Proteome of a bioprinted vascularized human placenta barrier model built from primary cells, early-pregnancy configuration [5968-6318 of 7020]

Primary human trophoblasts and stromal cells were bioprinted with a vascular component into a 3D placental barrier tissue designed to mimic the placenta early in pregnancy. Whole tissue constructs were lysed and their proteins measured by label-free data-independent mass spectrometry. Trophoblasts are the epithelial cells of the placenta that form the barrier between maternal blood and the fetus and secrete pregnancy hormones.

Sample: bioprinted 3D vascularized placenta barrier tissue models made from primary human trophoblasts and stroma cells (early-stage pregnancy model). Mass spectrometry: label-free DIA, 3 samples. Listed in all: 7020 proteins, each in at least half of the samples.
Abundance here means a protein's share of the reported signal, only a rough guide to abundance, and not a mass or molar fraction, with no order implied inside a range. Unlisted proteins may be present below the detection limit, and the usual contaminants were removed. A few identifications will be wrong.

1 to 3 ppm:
Gene	Description
ABI3	ABI gene family member 3
ABL2	Tyrosine-protein kinase ABL2
ACKR2	Atypical chemokine receptor 2
ACKR3	Atypical chemokine receptor 3
ACSL5	Long-chain-fatty-acid--CoA ligase 5
ACTR5	Actin-related protein 5
ADAMTS2	A disintegrin and metalloproteinase with thrombospondin motifs 2
ADAMTS7	A disintegrin and metalloproteinase with thrombospondin motifs 7
ADCY3	Adenylate cyclase type 3
ADCY9	Adenylate cyclase type 9
ADIRF	Adipogenesis regulatory factor
AGAP1	Arf-GAP with GTPase, ANK repeat and PH domain-containing protein 1
ANKIB1	Ankyrin repeat and IBR domain-containing protein 1
ANKRD27	Ankyrin repeat domain-containing protein 27
AP4M1	AP-4 complex subunit mu-1
APIP	Methylthioribulose-1-phosphate dehydratase
APTX	Aprataxin
ARFGEF3	Brefeldin A-inhibited guanine nucleotide-exchange protein 3
ARHGEF37	Rho guanine nucleotide exchange factor 37
ASNSD1	Asparagine synthetase domain-containing protein 1
ATF6	Cyclic AMP-dependent transcription factor ATF-6 alpha
ATG4C	Cysteine protease ATG4C
ATP2C2	Calcium-transporting ATPase type 2C member 2
ATXN7L3B	Ataxin-7-like protein 3B
B3GNT2	N-acetyllactosaminide beta-1,3-N-acetylglucosaminyltransferase 2
BACH1	Transcription regulator protein BACH1
BBS2	BBSome complex member BBS2
BBS7	BBSome complex member BBS7
BDH1	D-beta-hydroxybutyrate dehydrogenase, mitochondrial
BLTP3B	Bridge-like lipid transfer protein family member 3B
BMP2K	BMP-2-inducible protein kinase
BRD3	Bromodomain-containing protein 3
BSCL2	Seipin
BUD13	BUD13 homolog
C6orf47	Uncharacterized protein C6orf47
CAMK2B	Calcium/calmodulin-dependent protein kinase type II subunit beta
CAMSAP3	Calmodulin-regulated spectrin-associated protein 3
CARD16	Caspase recruitment domain-containing protein 16
CASP9	Caspase-9
CBR4	3-oxoacyl-[acyl-carrier-protein] reductase
CCDC80	Coiled-coil domain-containing protein 80
CDC45	Cell division control protein 45 homolog
CENPF	Centromere protein F
CGRRF1	Cell growth regulator with RING finger domain protein 1
CHAF1A	Chromatin assembly factor 1 subunit A
CHD8	Chromodomain-helicase-DNA-binding protein 8
CHML	Rab proteins geranylgeranyltransferase component A 2
CLDN7	Claudin-7
CLEC11A	C-type lectin domain family 11 member A
CLN3	Battenin
CLP1	Polyribonucleotide 5'-hydroxyl-kinase Clp1
CMC2	COX assembly mitochondrial protein 2 homolog
CNNM2	Metal transporter CNNM2
COL5A3	Collagen alpha-3(V) chain
COQ5	2-methoxy-6-polyprenyl-1,4-benzoquinol methylase, mitochondrial
COX6A1	Cytochrome c oxidase subunit 6A1, mitochondrial
CPZ	Carboxypeptidase Z
CREBBP	CREB-binding protein
CSGALNACT2	Chondroitin sulfate N-acetylgalactosaminyltransferase 2
CSNK1G3	Casein kinase I isoform gamma-3
CSTF2	Cleavage stimulation factor subunit 2
CTU1	Cytoplasmic tRNA 2-thiolation protein 1
CUTA	Protein CutA
CXADR	Coxsackievirus and adenovirus receptor
CXCR4	C-X-C chemokine receptor type 4
D2HGDH	D-2-hydroxyglutarate dehydrogenase, mitochondrial
DAPP1	Dual adapter for phosphotyrosine and 3-phosphotyrosine and 3-phosphoinositide
DCAF13	DDB1- and CUL4-associated factor 13
DDX19B	ATP-dependent RNA helicase DDX19B
DDX52	Probable ATP-dependent RNA helicase DDX52
DDX59	Probable ATP-dependent RNA helicase DDX59
DDX60L	Probable ATP-dependent RNA helicase DDX60-like
DGKH	Diacylglycerol kinase eta
DHRS11	Dehydrogenase/reductase SDR family member 11
DHRSX	Polyprenol dehydrogenase
DPYS	Dihydropyrimidinase
DSG3	Desmoglein-3
DUS1L	tRNA-dihydrouridine(16/17) synthase [NAD(P)(+)]-like
ECT2	Protein ECT2
EED	Polycomb protein EED
EEF1AKMT2	EEF1A lysine methyltransferase 2
EEIG2	EEIG family member 2
EIF1AD	Probable RNA-binding protein EIF1AD
ELL	RNA polymerase II elongation factor ELL
ENTPD5	Nucleoside diphosphate phosphatase ENTPD5
EPHB3	Ephrin type-B receptor 3
ERAL1	GTPase Era, mitochondrial
ERO1B	ERO1-like protein beta
ERRFI1	ERBB receptor feedback inhibitor 1
FAAH	Fatty-acid amide hydrolase 1
FAM241B	Protein FAM241B
FAM3A	Protein FAM3A
FAM83B	Protein FAM83B
FBXW2	F-box/WD repeat-containing protein 2
FBXW9	F-box/WD repeat-containing protein 9
FERMT1	Fermitin family homolog 1
FMNL1	Formin-like protein 1
FNIP1	Folliculin-interacting protein 1
FRMD4A	FERM domain-containing protein 4A
FRRS1	Ferric-chelate reductase 1
FTH1	Ferritin heavy chain
GATM	Glycine amidinotransferase, mitochondrial
GCNT1	Beta-1,3-galactosyl-O-glycosyl-glycoprotein beta-1,6-N-acetylglucosaminyltransferase
GEMIN6	Gem-associated protein 6
GIPC2	PDZ domain-containing protein GIPC2
GMFG	Glia maturation factor gamma
GNL3L	Guanine nucleotide-binding protein-like 3-like protein
GNPTG	N-acetylglucosamine-1-phosphotransferase subunit gamma
GP2	Pancreatic secretory granule membrane major glycoprotein GP2
GRHL2	Grainyhead-like protein 2 homolog
GRK5	G protein-coupled receptor kinase 5
HDAC8	Histone deacetylase 8
HDDC3	Guanosine-3',5'-bis(diphosphate) 3'-pyrophosphohydrolase MESH1
HOMER2	Homer protein homolog 2
HPSE	Heparanase
HSBP1	Heat shock factor-binding protein 1
HSF1	Heat shock factor protein 1
ICOSLG	ICOS ligand
IFT20	Intraflagellar transport protein 20 homolog
IFT81	Intraflagellar transport protein 81 homolog
IL1R1	Interleukin-1 receptor type 1
IL6	Interleukin-6
ISM2	Isthmin-2
ITFG2	KICSTOR complex protein ITFG2
ITPK1	Inositol-tetrakisphosphate 1-kinase
ITPKB	Inositol-trisphosphate 3-kinase B
KALRN	Kalirin
KAT7	Histone acetyltransferase KAT7
KCNN4	Intermediate conductance calcium-activated potassium channel protein 4
KDF1	Keratinocyte differentiation factor 1
KDM2A	Lysine-specific demethylase 2A
KDM4B	Lysine-specific demethylase 4B
KIAA1549	UPF0606 protein KIAA1549
KIF16B	Kinesin-like protein KIF16B
KIF20B	Kinesin-like protein KIF20B
KIF2C	Kinesin-like protein KIF2C
KLHDC2	Kelch domain-containing protein 2
KLHDC3	Kelch domain-containing protein 3
KLHL11	Kelch-like protein 11
KLHL36	Kelch-like protein 36
LENG8	Leukocyte receptor cluster member 8
LGALS16	Galectin-16
LHFPL2	LHFPL tetraspan subfamily member 2 protein
LRP1B	Low-density lipoprotein receptor-related protein 1B
LRP8	Low-density lipoprotein receptor-related protein 8
MAF1	Repressor of RNA polymerase III transcription MAF1 homolog
MANEA	Glycoprotein endo-alpha-1,2-mannosidase
MBD1	Methyl-CpG-binding domain protein 1
MBTPS2	Membrane-bound transcription factor site-2 protease
MDFIC	MyoD family inhibitor domain-containing protein
MFSD5	Molybdate-anion transporter
MGAT4B	Alpha-1,3-mannosyl-glycoprotein 4-beta-N-acetylglucosaminyltransferase B
MIGA1	Mitoguardin 1
MLLT1	Protein ENL
MMP19	Matrix metalloproteinase-19
MOSPD1	Motile sperm domain-containing protein 1
MPV17	Mitochondrial inner membrane protein Mpv17
MRM3	rRNA methyltransferase 3, mitochondrial
NAGPA	N-acetylglucosamine-1-phosphodiester alpha-N-acetylglucosaminidase
NCAPH2	Condensin-2 complex subunit H2
NCOA3	Nuclear receptor coactivator 3
NDOR1	NADPH-dependent diflavin oxidoreductase 1
NDUFS4	NADH dehydrogenase [ubiquinone] iron-sulfur protein 4, mitochondrial
NEK3	Serine/threonine-protein kinase Nek3
NEMP1	Nuclear envelope integral membrane protein 1
NFAT5	Nuclear factor of activated T-cells 5
NFIC	Nuclear factor 1 C-type
NHEJ1	Non-homologous end-joining factor 1
NIPSNAP3A	Protein NipSnap homolog 3A
NLRP7	NACHT, LRR and PYD domains-containing protein 7
NOL7	U3 small nucleolar RNA-associated protein NOL7
NOM1	Nucleolar MIF4G domain-containing protein 1
NOS1	Nitric oxide synthase 1
NR2C2AP	Nuclear receptor 2C2-associated protein
NSA2	Ribosome biogenesis protein NSA2 homolog
NSMCE1	Non-structural maintenance of chromosomes element 1 homolog
NSUN6	tRNA (cytosine(72)-C(5))-methyltransferase NSUN6
NT5C3B	7-methylguanosine phosphate-specific 5'-nucleotidase
NTN4	Netrin-4
NUDT4B	Diphosphoinositol polyphosphate phosphohydrolase NUDT4B
NUDT9	ADP-ribose pyrophosphatase, mitochondrial
NUP50	Nuclear pore complex protein Nup50
NUP58	Nucleoporin p58/p45
NXT1	NTF2-related export protein 1
OIT3	Oncoprotein-induced transcript 3 protein
OTUD6B	Deubiquitinase OTUD6B
OXNAD1	Oxidoreductase NAD-binding domain-containing protein 1
PADI1	Protein-arginine deiminase type-1
PADI2	Protein-arginine deiminase type-2
PALM3	Paralemmin-3
PAMR1	Inactive serine protease PAMR1
PAPPA2	Pappalysin-2
PAXX	Protein PAXX
PCF11	Pre-mRNA cleavage complex 2 protein Pcf11
PDCD2	Programmed cell death protein 2
PDCL	Phosducin-like protein
PDE4D	3',5'-cyclic-AMP phosphodiesterase 4D
PDLIM3	PDZ and LIM domain protein 3
PDSS2	All trans-polyprenyl-diphosphate synthase PDSS2
PEAR1	Platelet endothelial aggregation receptor 1
PER1	Period circadian protein homolog 1
PEX13	Peroxisomal membrane protein PEX13
PFDN1	Prefoldin subunit 1
PGGHG	Protein-glucosylgalactosylhydroxylysine glucosidase
PHETA2	Sesquipedalian-2
PHF3	PHD finger protein 3
PHF8	Histone lysine demethylase PHF8
PHLDA3	Pleckstrin homology-like domain family A member 3
PHOSPHO1	Phosphoethanolamine/phosphocholine phosphatase
PHRF1	PHD and RING finger domain-containing protein 1
PIAS1	E3 SUMO-protein ligase PIAS1
PIGB	GPI alpha-1,2-mannosyltransferase 3
PIP4P2	Type 2 phosphatidylinositol 4,5-bisphosphate 4-phosphatase
PJA2	E3 ubiquitin-protein ligase Praja-2
PKIB	cAMP-dependent protein kinase inhibitor beta
PKP1	Plakophilin-1
PLCD3	1-phosphatidylinositol 4,5-bisphosphate phosphodiesterase delta-3
PLEKHA6	Pleckstrin homology domain-containing family A member 6
PLEKHG1	Pleckstrin homology domain-containing family G member 1
POLE2	DNA polymerase epsilon subunit 2
POLI	DNA polymerase iota
POLR3D	DNA-directed RNA polymerase III subunit RPC4
POLR3F	DNA-directed RNA polymerase III subunit RPC6
POLR3H	DNA-directed RNA polymerase III subunit RPC8
POMK	Protein O-mannose kinase
PPIF	Peptidyl-prolyl cis-trans isomerase F, mitochondrial
PPIP5K1	Inositol hexakisphosphate and diphosphoinositol-pentakisphosphate kinase 1
PPP1R10	Serine/threonine-protein phosphatase 1 regulatory subunit 10
PPP2R2D	Serine/threonine-protein phosphatase 2A 55 kDa regulatory subunit B delta isoform
PRKCE	Protein kinase C epsilon type
PROSER2	Proline and serine-rich protein 2
PTOV1	Prostate tumor-overexpressed gene 1 protein
PTPN3	Tyrosine-protein phosphatase non-receptor type 3
PXMP2	Peroxisomal membrane protein 2
PXYLP1	2-phosphoxylose phosphatase 1
PYCR3	Pyrroline-5-carboxylate reductase 3
RAB30	Ras-related protein Rab-30
RAB38	Ras-related protein Rab-38
RBM15B	Putative RNA-binding protein 15B
RBM33	RNA-binding protein 33
RBM42	RNA-binding protein 42
RBM45	RNA-binding protein 45
RGS3	Regulator of G-protein signaling 3
RHBDD1	Rhomboid-related protein 4
RHBDD3	Rhomboid domain-containing protein 3
RMND5A	E3 ubiquitin-protein transferase RMND5A
RND3	Rho-related GTP-binding protein RhoE
RNF10	E3 ubiquitin-protein ligase RNF10
RNF39	RING finger protein 39
RPAP2	Putative RNA polymerase II subunit B1 CTD phosphatase RPAP2
RPGR	X-linked retinitis pigmentosa GTPase regulator
RPL3L	Ribosomal protein uL3-like
RPP25	Ribonuclease P protein subunit p25
RREB1	Ras-responsive element-binding protein 1
RUSC1	AP-4 complex accessory subunit RUSC1
S100A14	Protein S100-A14
SARAF	Store-operated calcium entry-associated regulatory factor
SARG	Specifically androgen-regulated gene protein
SARM1	NAD(+) hydrolase SARM1
SCARF1	Scavenger receptor class F member 1
SELENOS	Selenoprotein S
SEMA3C	Semaphorin-3C
SEMA3F	Semaphorin-3F
SF3B5	Splicing factor 3B subunit 5
SFXN2	Sideroflexin-2
SGSM3	Small G protein signaling modulator 3
SH2D5	SH2 domain-containing protein 5
SHE	SH2 domain-containing adapter protein E
SLAIN2	SLAIN motif-containing protein 2
SLC12A6	Solute carrier family 12 member 6
SLC1A6	Excitatory amino acid transporter 4
SLC25A14	Brain mitochondrial carrier protein 1
SLC25A16	Solute carrier family 25 member 16
SLC2A6	Solute carrier family 2, facilitated glucose transporter member 6
SLC4A10	Sodium-driven chloride bicarbonate exchanger
SLC6A4	Sodium-dependent serotonin transporter
SLC7A6OS	Probable RNA polymerase II nuclear localization protein SLC7A6OS
SLIRP	SRA stem-loop-interacting RNA-binding protein, mitochondrial
SMAP	Small acidic protein
SMCR8	Guanine nucleotide exchange protein SMCR8
SMG5	Nonsense-mediated mRNA decay factor SMG5
SNCG	Gamma-synuclein
SNRNP27	U4/U6.U5 small nuclear ribonucleoprotein 27 kDa protein
SNRPC	U1 small nuclear ribonucleoprotein C
SP1	Transcription factor Sp1
SPG7	Mitochondrial inner membrane m-AAA protease component paraplegin
SPON1	Spondin-1
SPPL2B	Signal peptide peptidase-like 2B
SPTBN2	Spectrin beta chain, non-erythrocytic 2
SRA1	Steroid receptor RNA activator 1
SRFBP1	Serum response factor-binding protein 1
SRGN	Serglycin
ST3GAL6	Type 2 lactosamine alpha-2,3-sialyltransferase
STAP2	Signal-transducing adaptor protein 2
STARD3	StAR-related lipid transfer protein 3
STEEP1	STING ER exit protein
STIM2	Stromal interaction molecule 2
STK11IP	Serine/threonine-protein kinase 11-interacting protein
SUSD2	Sushi domain-containing protein 2
SUSD5	Sushi domain-containing protein 5
SYDE1	Rho GTPase-activating protein SYDE1
TAF5	Transcription initiation factor TFIID subunit 5
TAF5L	TAF5-like RNA polymerase II p300/CBP-associated factor-associated factor 65 kDa subunit 5L
TANGO6	Transport and Golgi organization protein 6 homolog
TBC1D1	TBC1 domain family member 1
TBC1D7	TBC1 domain family member 7
TBP	TATA-box-binding protein
TBX3	T-box transcription factor TBX3
TECPR2	Tectonin beta-propeller repeat-containing protein 2
TEFM	Transcription elongation factor, mitochondrial
TEX15	Testis-expressed protein 15
TFDP1	Transcription factor Dp-1
THTPA	Thiamine-triphosphatase
TIA1	Cytotoxic granule associated RNA binding protein TIA1
TMEM154	Transmembrane protein 154
TMEM209	Transmembrane protein 209
TMEM9B	Transmembrane protein 9B
TMUB2	Transmembrane and ubiquitin-like domain-containing protein 2
TNFAIP8	Tumor necrosis factor alpha-induced protein 8
TNFAIP8L3	Tumor necrosis factor alpha-induced protein 8-like protein 3
TNFRSF6B	Tumor necrosis factor receptor superfamily member 6B
TOMM5	Mitochondrial import receptor subunit TOM5 homolog
TPX2	Targeting protein for Xklp2
TRIM13	E3 ubiquitin-protein ligase TRIM13
TRIM44	Tripartite motif-containing protein 44
TSPAN31	Tetraspanin-31
UBE2E3	Ubiquitin-conjugating enzyme E2 E3
UBE2Q2	Ubiquitin-conjugating enzyme E2 Q2
UBE2V2	Ubiquitin-conjugating enzyme E2 variant 2
UBL4A	Ubiquitin-like protein 4A
UGCG	Ceramide glucosyltransferase
UHRF1	E3 ubiquitin-protein ligase UHRF1
UNC119	Protein unc-119 homolog A
UNK	RING finger protein unkempt homolog
UPK1B	Uroplakin-1b
UQCC4	Ubiquinol-cytochrome c reductase complex assembly factor 4
URGCP	Up-regulator of cell proliferation
USP53	Ubiquitin carboxyl-terminal hydrolase 53
VPS37B	Vacuolar protein sorting-associated protein 37B
WASHC2C	WASH complex subunit 2C
WDR33	pre-mRNA 3' end processing protein WDR33
WDR83	WD repeat domain-containing protein 83
WDSUB1	WD repeat, SAM and U-box domain-containing protein 1
WRAP53	Telomerase Cajal body protein 1
WTAP	Pre-mRNA-splicing regulator WTAP
YTHDC1	YTH domain-containing protein 1
YTHDF1	YTH domain-containing family protein 1
ZBED1	E3 SUMO-protein ligase ZBED1
ZFP36L1	mRNA decay activator protein ZFP36L1
ZMYM2	Zinc finger MYM-type protein 2
ZNF451	E3 SUMO-protein ligase ZNF451